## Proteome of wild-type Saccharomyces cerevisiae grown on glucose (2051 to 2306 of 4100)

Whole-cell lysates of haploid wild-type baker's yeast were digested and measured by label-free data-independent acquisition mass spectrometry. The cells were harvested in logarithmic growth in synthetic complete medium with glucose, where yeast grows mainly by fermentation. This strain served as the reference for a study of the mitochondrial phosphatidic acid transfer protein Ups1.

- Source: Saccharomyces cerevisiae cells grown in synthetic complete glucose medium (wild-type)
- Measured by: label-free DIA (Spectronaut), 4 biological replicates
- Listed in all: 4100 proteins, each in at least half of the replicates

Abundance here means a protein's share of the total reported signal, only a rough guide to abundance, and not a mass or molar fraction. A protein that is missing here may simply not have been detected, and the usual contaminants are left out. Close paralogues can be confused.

| gene | accession | protein name | amount (ppm) |
| --- | --- | --- | --- |
| DOG1 | P38774 | 2-deoxyglucose-6-phosphate phosphatase 1 | 21 |
| HEM3 | P28789 | Porphobilinogen deaminase | 21 |
| BPT1 | P14772 | Bile pigment transporter 1 | 21 |
| YFR018C | P43599 | Uncharacterized protein YFR018C | 21 |
| TSA2 | Q04120 | Peroxiredoxin TSA2 | 21 |
| PTM1 | P32857 | Membrane protein PTM1 | 21 |
| MEX67 | Q99257 | mRNA export factor MEX67 | 21 |
| SCH9 | P11792 | Serine/threonine-protein kinase SCH9 | 21 |
| FMP46 | P36141 | Putative redox protein FMP46, mitochondrial | 21 |
| SKI8 | Q02793 | Antiviral protein SKI8 | 21 |
| POM34 | Q12445 | Nucleoporin POM34 | 21 |
| DBP10 | Q12389 | ATP-dependent RNA helicase DBP10 | 21 |
| LEA1 | Q08963 | U2 small nuclear ribonucleoprotein A' | 21 |
| MYO4 | P32492 | Myosin-4 | 21 |
| FMP41 | P53889 | Oxaloacetate tautomerase FMP41, mitochondrial | 21 |
| IMH1 | Q06704 | Golgin IMH1 | 21 |
| DSD1 | P53095 | D-serine dehydratase | 21 |
| RSR1 | P13856 | Ras-related protein RSR1 | 21 |
| CAB1 | Q04430 | Pantothenate kinase CAB1 | 21 |
| NCE102 | Q12207 | Non-classical export protein 2 | 21 |
| RSM10 | Q03201 | Small ribosomal subunit protein uS10m | 21 |
| WTM2 | Q12206 | Transcriptional modulator WTM2 | 21 |
| ECM19 | Q06011 | Protein ECM19 | 21 |
| ARP6 | Q12509 | Actin-like protein ARP6 | 21 |
| GRX7 | P38068 | Monothiol glutaredoxin-7 | 21 |
| SAM35 | P14693 | Sorting assembly machinery 35 kDa subunit | 21 |
| NYV1 | Q12255 | Vacuolar v-SNARE NYV1 | 21 |
| GPT2 | P36148 | Glycerol-3-phosphate O-acyltransferase 2 | 21 |
| HLJ1 | P48353 | Protein HLJ1 | 21 |
| DID2 | P69771 | Vacuolar protein-sorting-associated protein 46 | 21 |
| DCP1 | Q12517 | mRNA-decapping enzyme subunit 1 | 21 |
| PLB2 | Q03674 | Lysophospholipase 2 | 21 |
| FUN14 | P18411 | Protein FUN14 | 21 |
| KIN1 | P13185 | Serine/threonine protein kinase KIN1 | 21 |
| BBP1 | Q12365 | Spindle pole component BBP1 | 21 |
| BUL1 | P48524 | Ubiquitin ligase-binding protein BUL1 | 21 |
| LRO1 | P40345 | Phospholipid:diacylglycerol acyltransferase | 20 |
| YJR011C | P47086 | Uncharacterized protein YJR011C | 20 |
| YME2 | P32843 | Mitochondrial escape protein 2 | 20 |
| MMT1 | Q03218 | Mitochondrial metal transporter 1 | 20 |
| IPI3 | P53877 | Pre-rRNA-processing protein IPI3 | 20 |
| RTG3 | P38165 | Retrograde regulation protein 3 | 20 |
| MRPL28 | P36527 | Large ribosomal subunit protein mL40 | 20 |
| SLM4 | P38247 | Protein SLM4 | 20 |
| DYN2 | Q02647 | Dynein light chain 1, cytoplasmic | 20 |
| RFA2 | P26754 | Replication factor A protein 2 | 20 |
| JIP5 | Q06214 | WD repeat-containing protein JIP5 | 20 |
| ODC2 | Q99297 | Mitochondrial 2-oxodicarboxylate carrier 2 | 20 |
| YHR045W | P38775 | Putative uncharacterized protein YHR045W | 20 |
| SEC11 | P15367 | Signal peptidase complex catalytic subunit SEC11 | 20 |
| NUP120 | P35729 | Nucleoporin NUP120 | 20 |
| NBA1 | Q08229 | Protein NBA1 | 20 |
| ELF1 | P36053 | Transcription elongation factor 1 | 20 |
| BIM1 | P40013 | Protein BIM1 | 20 |
| GSP2 | P32836 | GTP-binding nuclear protein GSP2/CNR2 | 20 |
| POA1 | P38218 | ADP-ribose 1''-phosphate phosphatase | 20 |
| CUE4 | Q04201 | CUE domain-containing protein CUE4 | 20 |
| VPS27 | P40343 | Vacuolar protein sorting-associated protein 27 | 20 |
| SYO1 | Q07395 | Synchronized import protein 1 | 20 |
| YLR225C | Q05948 | Uncharacterized SVF1-like protein YLR225C | 20 |
| TY1B-DR4 | Q07793 | Transposon Ty1-DR4 Gag-Pol polyprotein | 20 |
| SHE4 | P51534 | SWI5-dependent HO expression protein 4 | 20 |
| BET1 | P22804 | Protein transport protein BET1 | 20 |
| SCM4 | P32564 | Protein SCM4 | 20 |
| TRM11 | Q12463 | tRNA (guanine(10)-N(2))-methyltransferase | 20 |
| SSM4 | P40318 | ERAD-associated E3 ubiquitin-protein ligase DOA10 | 20 |
| NTC20 | P38302 | Pre-mRNA-splicing factor NTC20 | 20 |
| NHA1 | Q99271 | Na(+)/H(+) antiporter | 20 |
| SDS24 | P38314 | Protein SDS24 | 20 |
| STE12 | P13574 | Protein STE12 | 20 |
| TUB3 | P09734 | Tubulin alpha-3 chain | 20 |
| IOC2 | Q12072 | ISWI one complex protein 2 | 20 |
| UTR1 | P21373 | NAD(+) kinase | 20 |
| YIF1 | P53845 | Protein transport protein YIF1 | 20 |
| REP1 | P03871 | Partitioning protein REP1 | 20 |
| GDH2 | P33327 | NAD-specific glutamate dehydrogenase | 20 |
| RMD9 | P53140 | RNA-binding protein RMD9, mitochondrial | 20 |
| SMF3 | Q12078 | Iron transporter SMF3 | 19 |
| ADD66 | P36040 | Proteasome assembly chaperone 2 | 19 |
| EFR3 | Q03653 | Protein EFR3 | 19 |
| SEC6 | P32844 | Exocyst complex component SEC6 | 19 |
| TAF1 | P46677 | Transcription initiation factor TFIID subunit 1 | 19 |
| RQC1 | Q05468 | Ribosome quality control complex subunit 1 | 19 |
| RPC11 | Q04307 | DNA-directed RNA polymerase III subunit RPC10 | 19 |
| COG4 | Q06096 | Conserved oligomeric Golgi complex subunit 4 | 19 |
| UNG1 | P12887 | Uracil-DNA glycosylase | 19 |
| LCB3 | P47013 | Dihydrosphingosine 1-phosphate phosphatase LCB3 | 19 |
| TRM732 | Q03496 | tRNA (32-2'-O)-methyltransferase regulator TRM732 | 19 |
| AMS1 | P22855 | Alpha-mannosidase | 19 |
| REE1 | P40893 | Regulation of enolase protein 1 | 19 |
| CYC1 | P00044 | Cytochrome c isoform 1 | 19 |
| GCV3 | P39726 | Glycine cleavage system H protein, mitochondrial | 19 |
| STE18 | P18852 | Guanine nucleotide-binding protein subunit gamma | 19 |
| URK1 | P27515 | Uridine kinase | 19 |
| NOP8 | Q08287 | 60S ribosome subunit biogenesis protein NOP8 | 19 |
| HAT1 | Q12341 | Histone acetyltransferase type B catalytic subunit | 19 |
| GEA1 | P47102 | ARF guanine-nucleotide exchange factor 1 | 19 |
| FOL1 | P53848 | Folic acid synthesis protein FOL1 | 19 |
| COQ8 | P27697 | Atypical kinase COQ8, mitochondrial | 19 |
| UTP30 | P36144 | Ribosome biogenesis protein UTP30 | 19 |
| ATG8 | P38182 | Autophagy-related protein 8 | 19 |
| YTA7 | P40340 | ATPase histone chaperone YTA7 | 19 |
| SPC19 | Q03954 | DASH complex subunit SPC19 | 19 |
| DPB4 | Q04603 | DNA polymerase epsilon subunit D | 19 |
| YTA12 | P40341 | Mitochondrial inner membrane m-AAA protease component YTA12 | 19 |
| RPC25 | P35718 | DNA-directed RNA polymerase III subunit RPC8 | 19 |
| PRP6 | P19735 | Pre-mRNA-splicing factor 6 | 19 |
| REX4 | Q08237 | RNA exonuclease 4 | 19 |
| EMC10 | Q12025 | Endoplasmic reticulum membrane protein complex subunit 10 | 19 |
| MLP1 | Q02455 | Protein MLP1 | 19 |
| INM1 | P38710 | Inositol monophosphatase 1 | 19 |
| RPC53 | P25441 | DNA-directed RNA polymerase III subunit RPC4 | 19 |
| BXI1 | P48558 | Bax inhibitor 1 | 19 |
| YHR127W | P38833 | Uncharacterized protein YHR127W | 19 |
| HSM3 | P38348 | DNA mismatch repair protein HSM3 | 19 |
| RGA1 | P39083 | Rho-type GTPase-activating protein 1 | 19 |
| GPM3 | Q12326 | Phosphoglycerate mutase 3 | 19 |
| GSC2 | P40989 | 1,3-beta-glucan synthase component GSC2 | 19 |
| SMY2 | P32909 | Protein SMY2 | 19 |
| MRPL25 | P23369 | Large ribosomal subunit protein mL59 | 19 |
| CAK1 | P43568 | Serine/threonine-protein kinase CAK1 | 19 |
| RSM7 | P47150 | Small ribosomal subunit protein uS7m | 19 |
| VPS30 | Q02948 | Vacuolar protein sorting-associated protein 30 | 19 |
| YER010C | P40011 | 4-hydroxy-4-methyl-2-oxoglutarate aldolase | 19 |
| UTP21 | Q06078 | U3 small nucleolar RNA-associated protein 21 | 19 |
| RKM4 | Q12504 | Ribosomal lysine N-methyltransferase 4 | 19 |
| IES2 | P40154 | Ino eighty subunit 2 | 19 |
| SDO1 | Q07953 | Ribosome maturation protein SDO1 | 19 |
| RNA15 | P25299 | mRNA 3'-end-processing protein RNA15 | 19 |
| COA6 | Q3E846 | Cytochrome c oxidase assembly factor 6 | 19 |
| RSA3 | Q05942 | Ribosome assembly protein 3 | 19 |
| MID2 | P36027 | Cell wall integrity sensor MID2 | 18 |
| DID4 | P36108 | DOA4-independent degradation protein 4 | 18 |
| RCM1 | P53972 | 25S rRNA (cytosine(2278)-C(5))-methyltransferase | 18 |
| TAF10 | Q12030 | SAGA complex/transcription factor TFIID complex subunit TAF10 | 18 |
| YKR070W | P36151 | Mitochondrial hydrolase YKR070W | 18 |
| DGK1 | Q12382 | CTP-dependent diacylglycerol kinase 1 | 18 |
| NUP188 | P52593 | Nucleoporin NUP188 | 18 |
| HRT1 | Q08273 | RING-box protein HRT1 | 18 |
| RFT1 | P38206 | Man(5)GlcNAc(2)-PP-dolichol translocation protein RFT1 | 18 |
| DIA4 | P38705 | Serine--tRNA ligase, mitochondrial | 18 |
| RRP36 | Q12481 | rRNA biogenesis protein RRP36 | 18 |
| MNS1 | P32906 | Endoplasmic reticulum mannosyl-oligosaccharide 1,2-alpha-mannosidase | 18 |
| DFG5 | Q05031 | Mannan endo-1,6-alpha-mannosidase DFG5 | 18 |
| ERG5 | P54781 | C-22 sterol desaturase ERG5 | 18 |
| EDC3 | P39998 | Enhancer of mRNA-decapping protein 3 | 18 |
| TRP1 | P00912 | N-(5'-phosphoribosyl)anthranilate isomerase | 18 |
| YJU3 | P28321 | Monoglyceride lipase | 18 |
| GPA2 | P10823 | Guanine nucleotide-binding protein alpha-2 subunit | 18 |
| RAS1 | P01119 | Ras-like protein 1 | 18 |
| BEM1 | P29366 | Bud emergence protein 1 | 18 |
| VTC5 | P38966 | Vacuole transporter chaperone complex subunit 5 | 18 |
| CHZ1 | P40019 | Histone H2A.Z-specific chaperone CHZ1 | 18 |
| MRPL40 | P36534 | Large ribosomal subunit protein uL24m | 18 |
| DFR1 | P07807 | Dihydrofolate reductase | 18 |
| AIM14 | P53109 | Probable metalloreductase AIM14 | 18 |
| JHD2 | P47156 | Histone demethylase JHD2 | 18 |
| COQ9 | Q05779 | Ubiquinone biosynthesis protein COQ9, mitochondrial | 18 |
| RRD2 | Q12461 | Serine/threonine-protein phosphatase 2A activator 2 | 18 |
| MGS1 | P40151 | DNA-dependent ATPase MGS1 | 18 |
| BRE1 | Q07457 | E3 ubiquitin-protein ligase BRE1 | 18 |
| NCS6 | P53088 | Cytoplasmic tRNA 2-thiolation protein 1 | 18 |
| IMG2 | P25642 | Large ribosomal subunit protein mL49 | 18 |
| RAD51 | P25454 | DNA repair protein RAD51 | 18 |
| PHO81 | P17442 | Phosphate system positive regulatory protein PHO81 | 18 |
| NIT2 | P47016 | Deaminated glutathione amidase | 18 |
| SET5 | P38890 | Histone-lysine N-methyltransferase SET5 | 18 |
| PRS4 | P38063 | Ribose-phosphate pyrophosphokinase 4 | 18 |
| PHO90 | P39535 | Low-affinity phosphate transporter PHO90 | 18 |
| BUD3 | P25558 | Bud site selection protein 3 | 18 |
| RBK1 | P25332 | Ribokinase | 18 |
| TPO1 | Q07824 | Polyamine transporter 1 | 18 |
| MOT1 | P32333 | TATA-binding protein-associated factor MOT1 | 18 |
| OST6 | Q03723 | Dolichyl-diphosphooligosaccharide--protein glycosyltransferase subunit OST6 | 18 |
| MLF3 | P32047 | Protein MLF3 | 18 |
| YDR262W | Q12331 | FAS1 domain-containing protein YDR262W | 18 |
| MGR1 | P25573 | Mitochondrial inner membrane i-AAA protease supercomplex subunit MGR1 | 18 |
| SLF1 | Q12034 | Protein SLF1 | 18 |
| NRP1 | P32770 | Putative RNA-binding protein involved in heterochromatin assembly | 18 |
| VCX1 | Q99385 | Vacuolar calcium ion transporter | 18 |
| UPF3 | P48412 | Nonsense-mediated mRNA decay protein 3 | 18 |
| BUG1 | Q12191 | Binder of USO1 and GRH1 protein 1 | 18 |
| BOS1 | P25385 | Protein transport protein BOS1 | 17 |
| DSF2 | P38213 | Protein DSF2 | 17 |
| AVO1 | Q08236 | Target of rapamycin complex 2 subunit AVO1 | 17 |
| FAR8 | Q05040 | Factor arrest protein 8 | 17 |
| YPD1 | Q07688 | Phosphorelay intermediate protein YPD1 | 17 |
| BSP1 | Q06604 | F-actin capping regulator BSP1 | 17 |
| VPS35 | P34110 | Vacuolar protein sorting-associated protein 35 | 17 |
| ALG11 | P53954 | GDP-Man:Man(3)GlcNAc(2)-PP-Dol alpha-1,2-mannosyltransferase | 17 |
| MSN2 | P33748 | Zinc finger protein MSN2 | 17 |
| YPK9 | Q12697 | Vacuolar cation-transporting ATPase YPK9 | 17 |
| CLA4 | P48562 | Serine/threonine-protein kinase CLA4 | 17 |
| CDC24 | P11433 | Cell division control protein 24 | 17 |
| VPS36 | Q06696 | Vacuolar protein-sorting-associated protein 36 | 17 |
| RFS1 | P38234 | Protein RFS1 | 17 |
| PRP19 | P32523 | Pre-mRNA-processing factor 19 | 17 |
| MVP1 | P40959 | Sorting nexin MVP1 | 17 |
| PBY1 | P38254 | Probable tubulin--tyrosine ligase PBY1 | 17 |
| YLR287C | Q05881 | Uncharacterized protein YLR287C | 17 |
| FAB1 | P34756 | 1-phosphatidylinositol 3-phosphate 5-kinase FAB1 | 17 |
| FKH1 | P40466 | Fork head protein homolog 1 | 17 |
| COX5A | P00424 | Cytochrome c oxidase subunit 5A, mitochondrial | 17 |
| ITR1 | P30605 | Myo-inositol transporter 1 | 17 |
| CBP4 | P37267 | Assembly factor CBP4 | 17 |
| CDC8 | P00572 | Thymidylate kinase | 17 |
| URB2 | P47108 | Nucleolar pre-ribosomal-associated protein 2 | 17 |
| IML1 | P47170 | Vacuolar membrane-associated protein IML1 | 17 |
| BRR2 | P32639 | Pre-mRNA-splicing helicase BRR2 | 17 |
| RIM2 | P38127 | Mitochondrial pyrimidine nucleotide transporter RIM2 | 17 |
| AKR1 | P39010 | Palmitoyltransferase AKR1 | 17 |
| AXL2 | P38928 | Axial budding pattern protein 2 | 17 |
| MRP51 | Q02950 | Small ribosomal subunit protein bS1m | 17 |
| BOL2 | P53082 | BolA-like protein 2 | 17 |
| YPT32 | P51996 | GTP-binding protein YPT32/YPT11 | 17 |
| KTR4 | P38131 | Probable mannosyltransferase KTR4 | 17 |
| FCP1 | Q03254 | RNA polymerase II subunit A C-terminal domain phosphatase | 17 |
| SHE2 | P36068 | SWI5-dependent HO expression protein 2 | 17 |
| CYR1 | P08678 | Adenylate cyclase | 17 |
| FRQ1 | Q06389 | Calcium-binding protein NCS-1 | 17 |
| PEX12 | Q04370 | Peroxisome assembly protein 12 | 17 |
| CFT2 | Q12102 | Cleavage factor two protein 2 | 17 |
| UBP16 | Q02863 | Ubiquitin carboxyl-terminal hydrolase 16 | 17 |
| KTR6 | P54070 | Mannosyltransferase KTR6 | 17 |
| GRX6 | Q12438 | Monothiol glutaredoxin-6 | 17 |
| CFT1 | Q06632 | Protein CFT1 | 17 |
| PPM1 | Q04081 | Leucine carboxyl methyltransferase 1 | 17 |
| YHR097C | P38809 | Uncharacterized protein YHR097C | 17 |
| DPB2 | P24482 | DNA polymerase epsilon subunit B | 17 |
| ECM32 | P32644 | Putative ATP-dependent RNA helicase ECM32 | 17 |
| DEG1 | P31115 | tRNA pseudouridine(38/39) synthase | 17 |
| GPA1 | P08539 | Guanine nucleotide-binding protein alpha-1 subunit | 17 |
| HPC2 | Q01448 | Histone promoter control protein 2 | 17 |
| DLS1 | P40366 | Protein DLS1 | 17 |
| CCA1 | P21269 | CCA tRNA nucleotidyltransferase, mitochondrial | 17 |
| ZNG1 | P53729 | Zinc-regulated GTPase metalloprotein activator 1 | 17 |
| RER2 | P35196 | Dehydrodolichyl diphosphate synthase complex subunit RER2 | 17 |
| HAL5 | P38970 | Serine/threonine-protein kinase HAL5 | 17 |
| PCC1 | Q3E833 | EKC/KEOPS complex subunit PCC1 | 17 |
| YPL245W | Q12179 | Uncharacterized protein YPL245W | 17 |
| PRY3 | P47033 | Cell wall protein PRY3 | 17 |
| SIS2 | P36024 | Phosphopantothenoylcysteine decarboxylase subunit SIS2 | 17 |
| PTC5 | Q12511 | [Pyruvate dehydrogenase [acetyl-transferring]]-phosphatase 1, mitochondrial | 17 |
| ASG1 | P40467 | Activator of stress genes 1 | 17 |
| SGT1 | Q08446 | Protein SGT1 | 17 |
| YMR209C | Q03648 | Uncharacterized protein YMR209C | 17 |
| CAB3 | P36076 | Coenzyme A biosynthesis protein 3 | 17 |
| HAP2 | P06774 | Transcriptional activator HAP2 | 17 |
| APM1 | Q00776 | AP-1 complex subunit mu-1-I | 17 |
| GYL1 | Q04322 | Probable GTPase-activating protein GYL1 | 17 |
| GLE2 | P40066 | mRNA export factor GLE2 | 17 |
| GDE1 | Q02979 | Glycerophosphocholine phosphodiesterase GDE1 | 17 |
| SEC2 | P17065 | Rab guanine nucleotide exchange factor SEC2 | 17 |
| LCL2 | Q08045 | Long chronological lifespan protein 2 | 17 |
| MRPL33 | P20084 | Large ribosomal subunit protein uL30m | 17 |
| MDL2 | P33311 | ATP-dependent permease MDL2, mitochondrial | 17 |